LOC100805730 – Carboxypeptidase, Glycine max [I1LCV9]

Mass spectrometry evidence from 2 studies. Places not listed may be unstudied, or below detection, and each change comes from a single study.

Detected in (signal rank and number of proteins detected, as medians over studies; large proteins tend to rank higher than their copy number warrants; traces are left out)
root  no. 1900 of 5500 (1 study)
leaf  no. 4300 of 7200 (1 study)

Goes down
roots including hypocotyl of 4-day-old soybean seedlings, cultivar Enrei | flooding (2 days) vs non-flooded, in wild type | 2.9× (n=3)
roots including hypocotyl of 4-day-old soybean seedlings, flooding-tolerant mutant line | flooding (2 days) vs non-flooded, in mutant line | 2.8× (n=3)